FA 24:5

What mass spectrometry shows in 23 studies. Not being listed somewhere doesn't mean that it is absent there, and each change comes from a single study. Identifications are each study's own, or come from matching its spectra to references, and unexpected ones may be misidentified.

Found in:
- liver (Mus musculus)  3 studies
- blood serum (Mus musculus)  3 studies
- feces (Mus musculus)  2 studies
- skeletal muscle (Mus musculus)  2 studies
- blood plasma (Mus musculus)  2 studies
- basal ganglia (Mus musculus)  2 studies
- cerebellum (Mus musculus)  2 studies
- cerebral cortex (Mus musculus)  2 studies
- hippocampus (Mus musculus)  2 studies
- hypothalamus (Mus musculus)  2 studies
- medulla (Mus musculus)  2 studies
- midbrain (Mus musculus)  2 studies
- olfactory bulb (Mus musculus)  2 studies
- pons (Mus musculus)  2 studies
- thalamus (Mus musculus)  2 studies
- whole body (Haemonchus contortus)  1 study
- blood plasma (Homo sapiens)  1 study
- A549 cells (Homo sapiens)  1 study
- A549 cells (Homo sapiens with Rickettsia parkeri)  1 study
- feces (Homo sapiens)  1 study
- Hep3B cells (Homo sapiens)  1 study
- liver (Macaca fascicularis)  1 study
- adrenal gland (Mus musculus)  1 study
- brain (Mus musculus)  1 study
- brown adipose tissue (Mus musculus)  1 study
- ear skin (Mus musculus)  1 study
- eye (Mus musculus)  1 study
- kidney (Mus musculus)  1 study
- small intestine (Mus musculus)  1 study
- testis (Mus musculus)  1 study
- white adipose tissue (Mus musculus)  1 study
- epididymal adipose tissue (Mus musculus)  1 study
- small intestine contents (Mus musculus)  1 study
- lung airways (Mus musculus)  1 study
- extensor digitorum longus muscle (Mus musculus)  1 study
- soleus muscle (Mus musculus)  1 study
- CD8+ T cells (Mus musculus)  1 study
- liver (Rattus norvegicus)  1 study
- optic tectum (Xenopus laevis)  1 study

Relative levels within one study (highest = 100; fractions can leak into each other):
- Mus musculus: cerebellum 100, hypothalamus 94, cerebral cortex 67, basal ganglia 62, down to medulla 29

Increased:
- blood plasma of adult C57BL/6 mice fed vitamin A deficient diet for 12 weeks | phenylhydrazine vs mock, both on vitamin A deficient diet for 12 weeks | 1.6-fold (n=8)
- blood plasma of adult C57BL/6 mice fed a fatty acid deficient (non-fat) diet for 4 weeks | phenylhydrazine vs mock, both on fatty acid deficient diet for 4 weeks | 1.7-fold (n=8)
- serum of female C57BL/6J mice bearing subcutaneous tumors | low-fiber purified diet vs chow, both with anti-PD-1 | 1.7-fold (n=8)
- serum of adult male CD2F1 mice bearing C26 colon carcinoma tumors | ad libitum vs isocaloric feeding, both non-cachectic C26 | 1.9-fold (n=10)
- brain of 8-10 week old male C57BL/6J mice | Fads2 knockout vs wild type | 2.8-fold (n=3)
- brown adipose tissue of 8-10 week old male C57BL/6J mice | Fads2 knockout vs wild type | 3-fold (n=3)
- ear skin of 8-10 week old male C57BL/6J mice | Fads2 knockout vs wild type | 2.5-fold (n=3)
- liver of 8-10 week old male C57BL/6J mice | Fads2 knockout vs wild type | 3.8-fold (n=3)
- white adipose tissue of 8-10 week old male C57BL/6J mice | Fads2 knockout vs wild type | 3.7-fold (n=3)

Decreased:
- serum of 14-week-old male mice | sulfur amino acid restricted diet vs control diet, in wild type mice | 2.4-fold (n=6)
- cerebral cortex of male and female C57BL/6NCrl mice | 16 weeks vs 3 weeks old | 1.8-fold (n=16)
- feces of female C57BL/6J mice bearing subcutaneous tumors | high-cellulose purified diet with 8% inulin vs low-fiber purified diet, both with anti-PD-1 | 2.2-fold (n=6)